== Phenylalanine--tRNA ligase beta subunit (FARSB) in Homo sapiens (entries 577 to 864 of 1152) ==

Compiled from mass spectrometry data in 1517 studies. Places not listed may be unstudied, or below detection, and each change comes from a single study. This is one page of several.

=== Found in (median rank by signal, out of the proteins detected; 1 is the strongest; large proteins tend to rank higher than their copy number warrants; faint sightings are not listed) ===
- NUGC cells | no. 660 of 2200 (1 study)
- bone marrow mesenchymal stromal cells | no. 970 of 4800 (2 studies, 660 to 1300)
- 2102Ep cells | no. 790 of 3200 (1 study)
- naive pluripotent stem cells | no. 920 of 4300 (1 study)
- ACHN cells | no. 820 of 3400 (1 study)
- soleus muscle | no. 960 of 4700 (2 studies, 790 to 1100)
- lung tumor | no. 970 of 4700 (5 studies, 510 to 1500)
- MKN45 cells | no. 700 of 2400 (1 study)
- HGEK-16 gingival keratinocytes (Homo sapiens with Aggregatibacter aphrophilus with Aggregatibacter actinomycetemcomitans) | no. 820 of 3300 (1 study)
- myospheres | no. 700 of 2500 (1 study)
- craniopharyngioma | no. 850 of 3600 (1 study)
- astrocytes (Homo sapiens with Human immunodeficiency virus 1 with Severe acute respiratory syndrome coronavirus 2) | no. 1100 of 5600 (1 study)
- 786-O cells | no. 620 of 1900 (2 studies, 590 to 650)
- Tig120 fibroblasts | no. 840 of 3500 (1 study)
- KGN cells | no. 910 of 4100 (3 studies, 700 to 1200)
- MDA-MB-231 cells | no. 940 of 4300 (38 studies, middle half 770 to 1100)
- peripheral blood AML blasts | no. 1100 of 5500 (1 study)
- MCF10A cells | no. 960 of 4500 (10 studies, middle half 800 to 1300)
- iPSC-derived cardioids | no. 970 of 4600 (1 study)
- OMM2.5 cells | no. 830 of 3400 (1 study)
- HSC-6 cells | no. 820 of 3200 (1 study)
- HGEK-16 gingival keratinocytes | no. 800 of 3100 (1 study)
- differentiated neurons | no. 810 of 3200 (1 study)
- HFF-1 cells | no. 990 of 4700 (4 studies, 660 to 1300)
- placenta | no. 580 of 1600 (1 study)
- epidermis | no. 660 of 2100 (4 studies, 640 to 1100)
- BPH1 cells | no. 570 of 1600 (1 study)
- lung microvascular endothelial cells | no. 980 of 4600 (1 study)
- HBLAK cells | no. 710 of 2400 (1 study)
- sperm | no. 740 of 2600 (9 studies, middle half 640 to 920)
- LGG275 astrocytoma cells | no. 1100 of 5300 (1 study)
- GP2d cells | no. 1100 of 6200 (1 study)
- C-33 A cells | no. 530 of 1400 (1 study)
- A375R cells | no. 1100 of 5600 (1 study)
- HGEK-16 gingival keratinocytes (Homo sapiens with Aggregatibacter actinomycetemcomitans) | no. 840 of 3300 (1 study)
- OVSAHO cells | no. 1000 of 5000 (1 study)
- H1688 cells | no. 680 of 2200 (1 study)
- endothelial colony forming cells | no. 1300 of 8300 (1 study)
- HPAC cells | no. 710 of 2400 (3 studies, 650 to 780)
- SF188 cells | no. 770 of 2800 (1 study)
- white matter | no. 740 of 2600 (5 studies, 440 to 1600)
- HSMM-C3 cells | no. 940 of 4100 (1 study)
- OCI-AML3 cells | no. 970 of 4300 (3 studies, 670 to 980)
- kidney tubules | no. 1000 of 5000 (1 study)
- pancreatic ductal adenocarcinoma xenograft (Homo sapiens with Mus musculus) | no. 780 of 2800 (1 study)
- ovary | no. 880 of 3600 (2 studies, 750 to 1000)
- liver spheroids | no. 1100 of 5900 (1 study)
- HLE-B3 cells | no. 1000 of 4600 (1 study)
- granulosa cells | no. 940 of 4000 (4 studies, 820 to 1300)
- myoblasts (Homo sapiens with Zika virus) | no. 850 of 3300 (1 study)
- B cells | no. 800 of 2900 (3 studies, 760 to 1700)
- cortical neurons | no. 690 of 2200 (1 study)
- SK-N-SH cells (Homo sapiens with Japanese encephalitis virus) | no. 840 of 3200 (1 study)
- Capan-2 cells | no. 730 of 2400 (3 studies, 690 to 800)
- iPSC-derived endothelial cells | no. 1200 of 6700 (1 study)
- vertebra | no. 1100 of 5700 (1 study)
- endometrium | no. 950 of 4000 (1 study)
- internal thoracic artery endothelial cells | no. 830 of 3000 (1 study)
- colorectal adenoma | no. 1100 of 5200 (2 studies, 1000 to 1200)
- SW480 and SW620 cells | no. 920 of 3700 (1 study)
- neuroepithelial stem cells | no. 870 of 3200 (1 study)
- intrahepatic cholangiocarcinoma cell lines | no. 790 of 2700 (1 study)
- liver metastasis | no. 1300 of 7000 (1 study)
- epidermal keratinocytes | no. 770 of 2500 (2 studies, 730 to 810)
- SeAx cells | no. 910 of 3500 (1 study)
- pelvis | no. 1100 of 5400 (1 study)
- CD8+ CAR-T cells | no. 1200 of 6400 (1 study)
- HCC827 cells | no. 1000 of 4500 (2 studies, 500 to 1600)
- triple-negative breast cancer cells | no. 740 of 2300 (1 study)
- pleura | no. 1200 of 5500 (1 study)
- intervertebral disc (Homo sapiens with Mycobacterium tuberculosis) | no. 580 of 1400 (1 study)
- primary hepatocytes | no. 1100 of 4900 (3 studies, 1100 to 1200)
- cultured adipocytes | no. 1200 of 6000 (1 study)
- SK-N-SH cells (Homo sapiens with Severe acute respiratory syndrome coronavirus 2) | no. 1100 of 4600 (1 study)
- cardiac organoids | no. 1100 of 5200 (2 studies, 1100 to 1200)
- skeletal muscle myotubes | no. 920 of 3400 (2 studies, 750 to 1100)
- RPTEC/TERT1 cells | no. 910 of 3300 (2 studies, 680 to 1100)
- SK-N-SH cells (Homo sapiens with West Nile virus) | no. 890 of 3200 (1 study)
- BxPC-3 cells | no. 910 of 3300 (3 studies, 710 to 910)
- EA.hy926 cells | no. 1400 of 7900 (2 studies, 920 to 1900)
- thyroid gland | no. 1000 of 4000 (3 studies, 890 to 1100)
- medulla oblongata | no. 860 of 2900 (1 study)
- LN-18 cells | no. 760 of 2300 (1 study)
- LS174T cells | no. 1100 of 4700 (2 studies, 670 to 1500)
- microglia | no. 1400 of 7200 (1 study)
- NCI-H1650 cells | no. 930 of 3300 (1 study)
- kidney tubulointerstitium | no. 1300 of 6800 (1 study)
- teratoma | no. 940 of 3400 (1 study)
- liver microtissues | no. 590 of 1300 (1 study)
- LX-2 cells | no. 1400 of 7300 (2 studies, 1200 to 1600)
- SK-HEP-1 cells | no. 980 of 3600 (1 study)
- hESC-derived organoids | no. 1400 of 7200 (1 study)
- lens | no. 510 of 980 (1 study)
- trophectoderm stem cells | no. 900 of 3000 (1 study)
- breast lobules | no. 490 of 900 (1 study)
- bone marrow | no. 1000 of 3800 (2 studies, 830 to 1200)
- iPSC-derived cardiomyocyte differentiation culture | no. 1100 of 4400 (1 study)
- SNU-475 cells | no. 530 of 1000 (1 study)
- iPSC-derived macrophages | no. 1100 of 4500 (4 studies, 690 to 1400)
- MKN cells | no. 780 of 2200 (1 study)
- colon mucosa | no. 1000 of 3700 (4 studies, 790 to 1200)
- adipose-derived stem cells | no. 920 of 3100 (1 study)
- colorectal tumor | no. 1100 of 4000 (5 studies, 490 to 1400)
- SNU-387 cells | no. 1300 of 6300 (2 studies, 720 to 1900)
- HFE cells | no. 680 of 1700 (1 study)
- alveolar type 2 epithelial cells | no. 850 of 2600 (1 study)
- rectal cancer | no. 1100 of 4000 (1 study)
- brain organoids (Homo sapiens with Oropouche virus) | no. 1200 of 5200 (1 study)
- ascending colon | no. 800 of 2300 (1 study)
- neural stem cell spheroids | no. 870 of 2600 (1 study)
- olfactory bulb | no. 930 of 3000 (2 studies, 560 to 1300)
- A-498 cells | no. 1200 of 5300 (2 studies, 1100 to 1400)
- OV231 cells | no. 1400 of 7200 (1 study)
- HMEC-1 cells | no. 980 of 3300 (1 study)
- glomerulus | no. 920 of 2900 (2 studies, 880 to 960)
- bone marrow-derived mesenchymal stromal cells | no. 440 of 650 (1 study)
- intervertebral disc | no. 640 of 1400 (1 study)
- jejunal mucosa | no. 1400 of 6400 (1 study)
- hCMEC/D3 cells | no. 1300 of 5500 (2 studies, 870 to 1700)
- 3D bone model | no. 990 of 3300 (1 study)
- thymus | no. 960 of 3100 (1 study)
- PNT1A cells | no. 1300 of 5300 (1 study)
- SK-N-SH cells | no. 1000 of 3300 (1 study)
- umbilical cord blood | no. 810 of 2200 (1 study)
- heart | no. 1100 of 4200 (3 studies, 800 to 1300)
- oral squamous cell carcinoma | no. 1200 of 4600 (1 study)
- SUIT-2.028 cells | no. 730 of 1700 (1 study)
- ERα-CALUX cells | no. 1200 of 4700 (1 study)
- podocytes | no. 900 of 2700 (2 studies, 820 to 990)
- HFF-1 cells (Homo sapiens with Monkeypox virus) | no. 970 of 3000 (1 study)
- blastocyst | no. 1300 of 5800 (1 study)
- monocytes | no. 950 of 2900 (4 studies, 620 to 1600)
- fibroblastic foci | no. 790 of 2000 (2 studies, 690 to 890)
- MDA-MB-435 cells | no. 810 of 2000 (1 study)
- gastric tumor tissue immune cells | no. 720 of 1600 (1 study)
- SK-MEL-239 cells | no. 1200 of 4700 (1 study)
- jejunal enterocytes | no. 1400 of 6200 (1 study)
- semen | no. 760 of 1800 (1 study)
- OMM2.3 cells | no. 1000 of 3300 (1 study)
- gingival crevicular fluid (Homo sapiens with microbial community) | no. 900 of 2500 (1 study)
- pancreatic tumor stroma | no. 800 of 1900 (1 study)
- glioblastoma stem cells | no. 980 of 2900 (2 studies, 550 to 1400)
- kidney cortex | no. 1200 of 4600 (2 studies, 1200 to 1300)
- foreskin fibroblasts | no. 1000 of 3000 (3 studies, 860 to 1100)
- skin | no. 1100 of 3400 (11 studies, middle half 950 to 1200)
- MDA-MB-436 cells | no. 740 of 1600 (1 study)
- pancreatic cancer cell lines | no. 1100 of 3500 (1 study)
- adipose tissue mast cells | no. 1000 of 3000 (1 study)
- cytotrophoblast progenitor cells | no. 1000 of 2900 (1 study)
- hTERT-BJ-5ta fibroblasts | no. 890 of 2300 (1 study)
- mitral valve | no. 1000 of 3000 (1 study)
- left atrial appendage | no. 870 of 2200 (1 study)
- esophageal epithelium | no. 930 of 2500 (1 study)
- skin-derived mast cells | no. 1200 of 4100 (1 study)
- AGS cells | no. 1400 of 5300 (3 studies, 1400 to 2000)
- Huh7 xenograft tumor (Homo sapiens with Mus musculus) | no. 1200 of 4400 (1 study)
- intestine | no. 920 of 2400 (2 studies, 390 to 1400)
- proximal tubular epithelial cells | no. 1500 of 6400 (1 study)
- muscle-tendon tissue | no. 1000 of 3000 (1 study)
- CD8+ T cell clones | no. 1000 of 2800 (1 study)
- OCI-AML2 cells | no. 1400 of 5200 (2 studies, 730 to 2100)
- skeletal muscle | no. 920 of 2300 (14 studies, middle half 710 to 1100)
- low-density neutrophils | no. 1100 of 3200 (1 study)
- pancreatic stroma | no. 870 of 2000 (1 study)
- right ventricle myocardium | no. 1000 of 2600 (1 study)
- high-grade glioma | no. 1200 of 3500 (2 studies, 930 to 1400)
- skin mast cells | no. 1100 of 2900 (1 study)
- transplanted colon organoids | no. 1400 of 4700 (1 study)
- proximal colon | no. 780 of 1600 (1 study)
- honeycomb cyst airway | no. 1200 of 3500 (1 study)
- cardiac fibroblasts | no. 1100 of 3200 (2 studies, 820 to 1400)
- epithelial cells | no. 1100 of 2900 (1 study)
- telencephalic organoids | no. 1500 of 5900 (1 study)
- colon submucosa/wall | no. 1100 of 3000 (1 study)
- ileum | no. 1200 of 3500 (1 study)
- skin dermal-epidermal junction | no. 610 of 920 (1 study)
- kidney organoids | no. 1300 of 3800 (2 studies, 960 to 1500)
- stratum corneum | no. 1200 of 3500 (1 study)
- cardiac microtissue | no. 1200 of 3300 (1 study)
- Huh7 cells (Homo sapiens with Zika virus) | no. 880 of 1800 (1 study)
- PEO1 cells | no. 1600 of 6300 (1 study)
- adrenal medulla | no. 1000 of 2400 (1 study)
- pelvis bone marrow | no. 1500 of 5500 (1 study)
- N/TERT-1 keratinocytes | no. 1700 of 6900 (1 study)
- distal colon | no. 820 of 1600 (1 study)
- gastric tumor stroma | no. 820 of 1500 (1 study)
- myocardium | no. 1100 of 2800 (1 study)
- urinary bladder | no. 1400 of 4600 (1 study)
- blood platelets | no. 1200 of 3200 (3 studies, 1100 to 1200)
- MCF7-TR cells | no. 760 of 1300 (1 study)
- interventricular septum | no. 1600 of 5400 (1 study)
- liver | no. 1500 of 4700 (19 studies, middle half 1300 to 1600)
- IMR-32 cells | no. 1200 of 3200 (1 study)
- bile duct | no. 1500 of 4600 (1 study)
- head and neck squamous cell carcinoma tumor | no. 2100 of 9200 (1 study)
- Huh7 cells (Homo sapiens with Poliovirus) | no. 910 of 1800 (1 study)
- induced hepatocytes | no. 1600 of 5900 (1 study)
- endometrial organoids | no. 700 of 1100 (1 study)
- metastatic pancreatic ductal adenocarcinoma tumor | no. 1800 of 7000 (1 study)
- brainstem | no. 1400 of 4000 (1 study)
- intermediate monocytes | no. 1400 of 4100 (1 study)
- neutrophils | no. 1200 of 3100 (4 studies, 1100 to 1300)
- bone marrow mesenchymal progenitor cells | no. 1300 of 3500 (1 study)
- platelets | no. 1300 of 3500 (5 studies, 830 to 1600)
- infrarenal aorta | no. 1100 of 2300 (1 study)
- olfactory mucosa | no. 1300 of 3300 (1 study)
- kidney | no. 1300 of 3200 (7 studies, 530 to 2000)
- hepatocyte spheroids | no. 1300 of 3200 (3 studies, 1200 to 2000)
- trigeminal ganglion | no. 1100 of 2300 (1 study)
- thyroid | no. 1000 of 2100 (2 studies, 830 to 1200)
- terminal ileum | no. 880 of 1500 (1 study)
- blood neutrophils | no. 1400 of 3900 (8 studies, middle half 1300 to 1500)
- anterior lens capsule | no. 1700 of 5500 (1 study)
- HK-2 cells (Homo sapiens with Severe acute respiratory syndrome coronavirus 2) | no. 1500 of 4300 (1 study)
- skeletal muscle fibers | no. 1100 of 2300 (6 studies, 340 to 2100)
- frontal lobe | no. 1300 of 3000 (1 study)
- skull bone marrow | no. 1500 of 4300 (1 study)
- maternal-fetal contact region | no. 800 of 1200 (1 study)
- macrophages | no. 1400 of 3600 (2 studies, 730 to 2100)
- HCT-15 cells | no. 1800 of 5900 (2 studies, 560 to 3000)
- skull | no. 1500 of 4200 (2 studies, 1500 to 1600)
- adrenal gland | no. 1900 of 6300 (3 studies, 1500 to 3100)
- upper respiratory tract swabs (Homo sapiens with Severe acute respiratory syndrome coronavirus 2) | no. 810 of 1200 (1 study)
- CuFi-5 cells | no. 1400 of 3700 (1 study)
- type 2 skeletal muscle fibers | no. 1000 of 1900 (1 study)
- H1975 cells | no. 1300 of 3000 (1 study)
- C3A cells | no. 1400 of 3400 (1 study)
- RCC4 cells | no. 1900 of 6300 (1 study)
- placental villi (Homo sapiens with Zika virus) | no. 1400 of 3200 (1 study)
- SiHa cells | no. 900 of 1400 (1 study)
- H1944 cells | no. 1200 of 2700 (1 study)
- breast cell lines | no. 1200 of 2300 (1 study)
- hepatic progenitor cells | no. 1400 of 3400 (1 study)
- Huh7 cells (Homo sapiens with Dengue virus) | no. 1000 of 1800 (1 study)
- duodenum | no. 930 of 1500 (1 study)
- monocyte-derived macrophages | no. 1600 of 4300 (9 studies, middle half 1500 to 1900)
- mature scar | no. 920 of 1400 (1 study)
- hepatocyte-like cells | no. 1400 of 3300 (1 study)
- amnion | no. 1100 of 2100 (1 study)
- myotubes | no. 1200 of 2500 (3 studies, 540 to 1400)
- lung alveoli | no. 1000 of 1700 (1 study)
- SGBS preadipocytes | no. 1300 of 2600 (1 study)
- H292 cells | no. 1000 of 1700 (1 study)
- prostate | no. 1300 of 2500 (3 studies, 950 to 1600)
- placental villi | no. 1400 of 3200 (1 study)
- lung airway cells | no. 1000 of 1500 (1 study)
- type 1 skeletal muscle fibers | no. 1100 of 1900 (1 study)
- stem cell-derived islets | no. 1800 of 4700 (1 study)
- blood | no. 1500 of 3400 (1 study)
- carotid atherosclerotic plaque | no. 1700 of 4400 (1 study)
- subcutaneous adipose tissue | no. 1800 of 4800 (2 studies, 1300 to 2400)
- hepatocytes | no. 1600 of 3500 (7 studies, 1300 to 1800)
- visceral adipose tissue | no. 1300 of 2400 (2 studies, 1100 to 1500)
- left ventricle myocardium | no. 1400 of 2700 (2 studies, 860 to 1900)
- meninges | no. 1400 of 2800 (2 studies, 1400 to 1500)
- tumor-associated macrophages | no. 1900 of 4700 (2 studies, 1300 to 2400)
- mature monocyte-derived dendritic cells (Homo sapiens with human herpesvirus 1) | no. 1700 of 3800 (1 study)
- HCA2 fibroblasts | no. 1200 of 2000 (1 study)
- HFF cells infected with parasites (Toxoplasma gondii with Homo sapiens) | no. 1800 of 4000 (1 study)
- anus | no. 1400 of 2600 (1 study)
- amniotic fluid cells | no. 1400 of 2700 (1 study)
- SU-DIPGXIII cells | no. 1400 of 2600 (1 study)
- small airway | no. 1400 of 2600 (1 study)
- HK-2 cells | no. 1900 of 4600 (2 studies, 960 to 2900)
- tear fluid | no. 1600 of 3200 (2 studies, 1400 to 1800)
- femoral artery | no. 1700 of 3600 (1 study)
- sputum | no. 1300 of 1900 (2 studies, 1200 to 1400)
- monocyte-derived mature dendritic cells (Homo sapiens with Human alphaherpesvirus 1) | no. 1800 of 3900 (1 study)
- monocyte-derived dendritic cells | no. 1400 of 2100 (1 study)
- meningioma | no. 1400 of 2100 (1 study)
- HepaRG cells | no. 1400 of 2200 (3 studies, 700 to 1600)
- vertebra bone marrow | no. 2200 of 5400 (1 study)
- tumor interstitial fluid | no. 1400 of 2200 (1 study)
- thrombus | no. 1500 of 2300 (1 study)
- urine | no. 1500 of 2300 (1 study)
- circulating osteoprogenitor cells | no. 1700 of 2900 (1 study)
- monocyte-derived mature dendritic cells | no. 2100 of 3900 (1 study)
- right atrial appendage | no. 2100 of 3900 (1 study)
- aortic valve | no. 2100 of 3800 (1 study)
- Huh-7 Lunet cells | no. 1800 of 2700 (1 study)
- monocyte-derived mature dendritic cells (Homo sapiens with Human alphaherpesvirus 2) | no. 2200 of 3900 (1 study)
- sonicate fluid | no. 1900 of 2700 (1 study)
- mature monocyte-derived dendritic cells (Homo sapiens with human herpesvirus 2) | no. 2200 of 3800 (1 study)
- intracellular in epithelial cells (Pseudomonas aeruginosa with Homo sapiens) | no. 2400 of 4200 (1 study)
- mature monocyte-derived dendritic cells | no. 2500 of 3800 (1 study)
- temporal artery | no. 2700 of 4200 (1 study)

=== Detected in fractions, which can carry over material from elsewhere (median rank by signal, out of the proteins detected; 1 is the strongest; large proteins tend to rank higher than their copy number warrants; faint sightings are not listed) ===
- substantia nigra pars compacta, neuromelanin granules | no. 23 of 1200 (1 study)
- SW1353 cells, ribosomes | no. 29 of 360 (1 study)